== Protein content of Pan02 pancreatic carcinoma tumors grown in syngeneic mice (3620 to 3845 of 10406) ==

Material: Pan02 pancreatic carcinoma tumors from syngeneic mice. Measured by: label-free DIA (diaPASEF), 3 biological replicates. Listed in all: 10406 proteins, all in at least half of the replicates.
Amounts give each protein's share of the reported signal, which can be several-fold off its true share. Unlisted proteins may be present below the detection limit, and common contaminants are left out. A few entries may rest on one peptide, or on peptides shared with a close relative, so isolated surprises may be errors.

3620. Ipo11 (Importin-11); 27 ppm
3621. Wdr48 (WD repeat-containing protein 48); 27 ppm
3622. Stx6 (Syntaxin-6); 27 ppm
3623. Rpap3 (RNA polymerase II-associated protein 3); 27 ppm
3624. Hsbp1 (Heat shock factor-binding protein 1); 27 ppm
3625. Gtf3c1 (General transcription factor 3C polypeptide 1); 27 ppm
3626. Syvn1 (E3 ubiquitin-protein ligase synoviolin); 27 ppm
3627. Mrps28 (Small ribosomal subunit protein bS1m); 27 ppm
3628. Mical2 ([F-actin]-monooxygenase MICAL2); 27 ppm
3629. Zc3h11a (Zinc finger CCCH domain-containing protein 11A); 27 ppm
3630. Ncbp2 (Nuclear cap-binding protein subunit 2); 27 ppm
3631. Echdc2 (Enoyl-CoA hydratase domain-containing protein 2, mitochondrial); 27 ppm
3632. Numbl (Numb-like protein); 27 ppm
3633. Cyp4f3 (Cytochrome P450 4F3); 27 ppm
3634. C4bpa (C4b-binding protein); 27 ppm
3635. Robo1 (Roundabout homolog 1); 27 ppm
3636. Cog4 (Conserved oligomeric Golgi complex subunit 4); 27 ppm
3637. Ftsj3 (pre-rRNA 2'-O-ribose RNA methyltransferase FTSJ3); 27 ppm
3638. Mrpl17 (Large ribosomal subunit protein bL17m); 27 ppm
3639. Pdpr (Pyruvate dehydrogenase phosphatase regulatory subunit, mitochondrial); 27 ppm
3640. Rbm5 (RNA-binding protein 5); 27 ppm
3641. Tom1l2 (TOM1-like protein 2); 27 ppm
3642. Cdk9 (Cyclin-dependent kinase 9); 27 ppm
3643. Cnp (2',3'-cyclic-nucleotide 3'-phosphodiesterase); 27 ppm
3644. Phldb2 (Pleckstrin homology-like domain family B member 2); 27 ppm
3645. Mak16 (Protein MAK16 homolog); 27 ppm
3646. Pgm3 (Phosphoacetylglucosamine mutase); 27 ppm
3647. Mapk9 (Mitogen-activated protein kinase 9); 27 ppm
3648. Aldh4a1 (Delta-1-pyrroline-5-carboxylate dehydrogenase, mitochondrial); 27 ppm
3649. Uprt (Uracil phosphoribosyltransferase homolog); 27 ppm
3650. Pde12 (2',5'-phosphodiesterase 12); 27 ppm
3651. Gla (Alpha-galactosidase A); 27 ppm
3652. Cd99 (CD99 antigen); 27 ppm
3653. Igf2 (Insulin-like growth factor 2); 27 ppm
3654. Cul7 (Cullin-7); 27 ppm
3655. Myh7b (Myosin-7B); 27 ppm
3656. Agfg1 (Arf-GAP domain and FG repeat-containing protein 1); 27 ppm
3657. Nt5c3a (Cytosolic 5'-nucleotidase 3A); 27 ppm
3658. Pfkfb4 (6-phosphofructo-2-kinase/fructose-2,6-bisphosphatase 4); 27 ppm
3659. Tor1b (Torsin-1B); 27 ppm
3660. Gbe1 (1,4-alpha-glucan-branching enzyme); 27 ppm
3661. Apoc3 (Apolipoprotein C-III); 27 ppm
3662. C5ar1 (C5a anaphylatoxin chemotactic receptor 1); 27 ppm
3663. Myom1 (Myomesin-1); 27 ppm
3664. Clec11a (C-type lectin domain family 11 member A); 27 ppm
3665. Ston1 (Stonin-1); 27 ppm
3666. Mtarc1 (Mitochondrial amidoxime-reducing component 1); 27 ppm
3667. Ydjc (Carbohydrate deacetylase); 27 ppm
3668. Jmjd6 (Bifunctional arginine demethylase and lysyl-hydroxylase JMJD6); 27 ppm
3669. Oxsm (3-oxoacyl-[acyl-carrier-protein] synthase, mitochondrial); 27 ppm
3670. Lrp4 (Low-density lipoprotein receptor-related protein 4); 27 ppm
3671. Arpc1a (Actin-related protein 2/3 complex subunit 1A); 27 ppm
3672. Afg3l1 (Mitochondrial inner membrane m-AAA protease component AFG3L1); 27 ppm
3673. Gemin5 (Gem-associated protein 5); 27 ppm
3674. Egln1 (Egl nine homolog 1); 27 ppm
3675. Dpp9 (Dipeptidyl peptidase 9); 27 ppm
3676. Chmp5 (Charged multivesicular body protein 5); 27 ppm
3677. Uhrf2 (E3 ubiquitin-protein ligase UHRF2); 27 ppm
3678. Notch2 (Neurogenic locus notch homolog protein 2); 27 ppm
3679. Rabac1 (Prenylated Rab acceptor protein 1); 27 ppm
3680. Bcl7b (B-cell CLL/lymphoma 7 protein family member B); 27 ppm
3681. Ints14 (Integrator complex subunit 14); 27 ppm
3682. Isca2 (Iron-sulfur cluster assembly 2 homolog, mitochondrial); 27 ppm
3683. Cstf1 (Cleavage stimulation factor subunit 1); 27 ppm
3684. Nop10 (H/ACA ribonucleoprotein complex subunit 3); 26 ppm
3685. Tmem97 (Sigma intracellular receptor 2); 26 ppm
3686. Hgh1 (Protein HGH1 homolog); 26 ppm
3687. Cmpk2 (UMP-CMP kinase 2, mitochondrial); 26 ppm
3688. Parp4 (Protein mono-ADP-ribosyltransferase PARP4); 26 ppm
3689. Plekhf1 (Pleckstrin homology domain-containing family F member 1); 26 ppm
3690. As3mt (Arsenite methyltransferase); 26 ppm
3691. Dmap1 (DNA methyltransferase 1-associated protein 1); 26 ppm
3692. Specc1l (Cytospin-A); 26 ppm
3693. Elovl5 (Very long chain fatty acid elongase 5); 26 ppm
3694. Ubr1 (E3 ubiquitin-protein ligase UBR1); 26 ppm
3695. Mrps35 (Small ribosomal subunit protein mS35); 26 ppm
3696. Cdk11b (Cyclin-dependent kinase 11B); 26 ppm
3697. Gsk3a (Glycogen synthase kinase-3 alpha); 26 ppm
3698. Lrch3 (DISP complex protein LRCH3); 26 ppm
3699. Tmem53 (Transmembrane protein 53); 26 ppm
3700. Prkab1 (5'-AMP-activated protein kinase subunit beta-1); 26 ppm
3701. Htt (Huntingtin); 26 ppm
3702. Serpina3f (Serine protease inhibitor A3F); 26 ppm
3703. Trmt11 (tRNA (guanine(10)-N(2))-methyltransferase TRMT11); 26 ppm
3704. Vps18 (Vacuolar protein sorting-associated protein 18 homolog); 26 ppm
3705. Utp15 (U3 small nucleolar RNA-associated protein 15 homolog); 26 ppm
3706. Adat1 (tRNA-specific adenosine deaminase 1); 26 ppm
3707. Ttc28 (Tetratricopeptide repeat protein 28); 26 ppm
3708. Adprs (ADP-ribosylhydrolase ARH3); 26 ppm
3709. Dip2b (Disco-interacting protein 2 homolog B); 26 ppm
3710. Spin1 (Spindlin-1); 26 ppm
3711. Ppie (Peptidyl-prolyl cis-trans isomerase E); 26 ppm
3712. Exosc10 (Exosome complex component 10); 26 ppm
3713. Prkar2b (cAMP-dependent protein kinase type II-beta regulatory subunit); 26 ppm
3714. Fermt1 (Fermitin family homolog 1); 26 ppm
3715. Clasp1 (CLIP-associating protein 1); 26 ppm
3716. Gabarapl1 (Gamma-aminobutyric acid receptor-associated protein-like 1); 26 ppm
3717. Cog2 (Conserved oligomeric Golgi complex subunit 2); 26 ppm
3718. Ei24 (Etoposide-induced protein 2.4); 26 ppm
3719. Slc4a7 (Sodium bicarbonate cotransporter 3); 26 ppm
3720. Bles03 (UPF0696 protein C11orf68 homolog); 26 ppm
3721. Thsd7a (Thrombospondin type-1 domain-containing protein 7A); 26 ppm
3722. Mpi (Mannose-6-phosphate isomerase); 26 ppm
3723. Ngly1 (Peptide-N(4)-(N-acetyl-beta-glucosaminyl)asparagine amidase); 26 ppm
3724. P18528 (Ig heavy chain V region 6.96); 26 ppm
3725. Cbl (E3 ubiquitin-protein ligase CBL); 26 ppm
3726. Rbpj (Recombining binding protein suppressor of hairless); 26 ppm
3727. Ptpn12 (Tyrosine-protein phosphatase non-receptor type 12); 26 ppm
3728. Rfc3 (Replication factor C subunit 3); 26 ppm
3729. Tjp2 (Tight junction protein 2); 26 ppm
3730. Odr4 (Protein odr-4 homolog); 26 ppm
3731. Ndrg3 (Protein NDRG3); 26 ppm
3732. Tmem123 (Porimin); 26 ppm
3733. Txn2 (Thioredoxin, mitochondrial); 26 ppm
3734. Cavin2 (Caveolae-associated protein 2); 26 ppm
3735. Ndufaf1 (Complex I intermediate-associated protein 30, mitochondrial); 26 ppm
3736. Rraga (Ras-related GTP-binding protein A); 26 ppm
3737. Cdk2ap1/Cdk2ap2 (Cyclin-dependent kinase 2-associated protein 1); 26 ppm
3738. Brd4 (Bromodomain-containing protein 4); 26 ppm
3739. Nudt9 (ADP-ribose pyrophosphatase, mitochondrial); 26 ppm
3740. Dmac2 (Distal membrane-arm assembly complex protein 2); 26 ppm
3741. Coq8b (Atypical kinase COQ8B, mitochondrial); 26 ppm
3742. Commd1 (COMM domain-containing protein 1); 26 ppm
3743. Cux1 (Homeobox protein cut-like 1); 26 ppm
3744. Siae (Sialate O-acetylesterase); 26 ppm
3745. Agpat5 (1-acyl-sn-glycerol-3-phosphate acyltransferase epsilon); 26 ppm
3746. Crip1 (Cysteine-rich protein 1); 26 ppm
3747. Stn1 (CST complex subunit STN1); 26 ppm
3748. Rin3 (Ras and Rab interactor 3); 26 ppm
3749. Ccdc51 (Mitochondrial potassium channel); 26 ppm
3750. Btd (Biotinidase); 26 ppm
3751. Timm9 (Mitochondrial import inner membrane translocase subunit Tim9); 26 ppm
3752. Kirrel1 (Kin of IRRE-like protein 1); 26 ppm
3753. Tmc4 (Voltage-gated chloride channel TMC4); 26 ppm
3754. Eed (Polycomb protein EED); 26 ppm
3755. Prpf38b (Pre-mRNA-splicing factor 38B); 26 ppm
3756. Rftn1 (Raftlin); 26 ppm
3757. Mtmr3 (Phosphatidylinositol-3,5-bisphosphate 3-phosphatase MTMR3); 26 ppm
3758. Tamm41 (Phosphatidate cytidylyltransferase, mitochondrial); 26 ppm
3759. Tnfaip8 (Tumor necrosis factor alpha-induced protein 8); 26 ppm
3760. Gpld1 (Phosphatidylinositol-glycan-specific phospholipase D); 26 ppm
3761. Slfn8 (Schlafen family member 8); 26 ppm
3762. Mthfd2 (Bifunctional methylenetetrahydrofolate dehydrogenase/cyclohydrolase, mitochondrial); 26 ppm
3763. Cyp1b1 (Cytochrome P450 1B1); 26 ppm
3764. Ash2l (Set1/Ash2 histone methyltransferase complex subunit ASH2); 26 ppm
3765. Meis1 (Homeobox protein Meis1); 26 ppm
3766. Nf1 (Neurofibromin); 26 ppm
3767. Prp4k (Serine/threonine-protein kinase PRP4 homolog); 26 ppm
3768. Atp2a3 (Sarcoplasmic/endoplasmic reticulum calcium ATPase 3); 25 ppm
3769. Zbtb11 (Zinc finger and BTB domain-containing protein 11); 25 ppm
3770. Nlrx1 (NLR family member X1); 25 ppm
3771. Pola2 (DNA polymerase alpha subunit B); 25 ppm
3772. Slc35e1 (Solute carrier family 35 member E1); 25 ppm
3773. Emc10 (ER membrane protein complex subunit 10); 25 ppm
3774. Pdap1 (28 kDa heat- and acid-stable phosphoprotein); 25 ppm
3775. Aspscr1 (Tether containing UBX domain for GLUT4); 25 ppm
3776. Loxl1 (Lysyl oxidase homolog 1); 25 ppm
3777. Eif3j1 (Eukaryotic translation initiation factor 3 subunit J-A); 25 ppm
3778. Rab13 (Ras-related protein Rab-13); 25 ppm
3779. Adissp (Adipose-secreted signaling protein); 25 ppm
3780. Antxr1 (Anthrax toxin receptor 1); 25 ppm
3781. Ecsit (Evolutionarily conserved signaling intermediate in Toll pathway, mitochondrial); 25 ppm
3782. Gstm5 (Glutathione S-transferase Mu 5); 25 ppm
3783. Micu1 (Calcium uptake protein 1, mitochondrial); 25 ppm
3784. Mavs (Mitochondrial antiviral-signaling protein); 25 ppm
3785. Nelfcd (Negative elongation factor D); 25 ppm
3786. Tns3 (Tensin-3); 25 ppm
3787. Sorbs3 (Vinexin); 25 ppm
3788. Dst (Dystonin); 25 ppm
3789. Saraf (Store-operated calcium entry-associated regulatory factor); 25 ppm
3790. Ltn1 (E3 ubiquitin-protein ligase listerin); 25 ppm
3791. Rnase4 (Ribonuclease 4); 25 ppm
3792. Adgre5 (Adhesion G protein-coupled receptor E5); 25 ppm
3793. Nudcd3 (NudC domain-containing protein 3); 25 ppm
3794. Stim2 (Stromal interaction molecule 2); 25 ppm
3795. Ripk3 (Receptor-interacting serine/threonine-protein kinase 3); 25 ppm
3796. Ric1 (Guanine nucleotide exchange factor subunit RIC1); 25 ppm
3797. Riox2 (Ribosomal oxygenase 2); 25 ppm
3798. Lamb3 (Laminin subunit beta-3); 25 ppm
3799. Ddx41 (Probable ATP-dependent RNA helicase DDX41); 25 ppm
3800. Nfkb2 (Nuclear factor NF-kappa-B p100 subunit); 25 ppm
3801. Srbd1 (S1 RNA-binding domain-containing protein 1); 25 ppm
3802. Mrps21 (Small ribosomal subunit protein bS21m); 25 ppm
3803. Lig1 (DNA ligase 1); 25 ppm
3804. Ppp6r1 (Serine/threonine-protein phosphatase 6 regulatory subunit 1); 25 ppm
3805. Hras (GTPase HRas); 25 ppm
3806. Mbd3 (Methyl-CpG-binding domain protein 3); 25 ppm
3807. Zbtb20 (Zinc finger and BTB domain-containing protein 20); 25 ppm
3808. Gabpa (GA-binding protein alpha chain); 25 ppm
3809. Cnnm3 (Metal transporter CNNM3); 25 ppm
3810. Rabggtb (Geranylgeranyl transferase type-2 subunit beta); 25 ppm
3811. Fam114a2 (Protein FAM114A2); 25 ppm
3812. Coa3 (Cytochrome c oxidase assembly factor 3 homolog, mitochondrial); 25 ppm
3813. Atp2c1 (Calcium-transporting ATPase type 2C member 1); 25 ppm
3814. Reep4 (Receptor expression-enhancing protein 4); 25 ppm
3815. Cab39l (Calcium-binding protein 39-like); 25 ppm
3816. Tbc1d5 (TBC1 domain family member 5); 25 ppm
3817. Nutf2 (Nuclear transport factor 2); 25 ppm
3818. Ggct (Gamma-glutamylcyclotransferase); 25 ppm
3819. Reps1 (RalBP1-associated Eps domain-containing protein 1); 25 ppm
3820. Trim56 (E3 ubiquitin-protein ligase TRIM56); 25 ppm
3821. Carnmt1 (Carnosine N-methyltransferase); 25 ppm
3822. Nol6 (Nucleolar protein 6); 25 ppm
3823. Gipc1 (PDZ domain-containing protein GIPC1); 25 ppm
3824. Abcb6 (ATP-binding cassette sub-family B member 6); 25 ppm
3825. Selenoh (Selenoprotein H); 25 ppm
3826. Trio (Triple functional domain protein); 25 ppm
3827. Plin4 (Perilipin-4); 25 ppm
3828. Mrpl19 (Large ribosomal subunit protein bL19m); 25 ppm
3829. Cmc1 (COX assembly mitochondrial protein homolog); 25 ppm
3830. H1-2 (Histone H1.2); 25 ppm
3831. Shmt1 (Serine hydroxymethyltransferase, cytosolic); 25 ppm
3832. Qdpr (Dihydropteridine reductase); 25 ppm
3833. Eef1akmt1 (EEF1A lysine methyltransferase 1); 25 ppm
3834. Ppig (Peptidyl-prolyl cis-trans isomerase G); 25 ppm
3835. Hectd3 (E3 ubiquitin-protein ligase HECTD3); 25 ppm
3836. Trmt61a (tRNA (adenine(58)-N(1))-methyltransferase catalytic subunit TRMT61A); 25 ppm
3837. Cnrip1 (CB1 cannabinoid receptor-interacting protein 1); 25 ppm
3838. Stk38l (Serine/threonine-protein kinase 38-like); 25 ppm
3839. Psmf1 (Proteasome inhibitor PI31 subunit); 25 ppm
3840. Apobr (Apolipoprotein B receptor); 25 ppm
3841. Utp20 (Small subunit processome component 20 homolog); 25 ppm
3842. Epn1 (Epsin-1); 25 ppm
3843. Wbp11 (WW domain-binding protein 11); 25 ppm
3844. Ate1 (Arginyl-tRNA--protein transferase 1); 25 ppm
3845. Gtf2f1 (General transcription factor IIF subunit 1); 25 ppm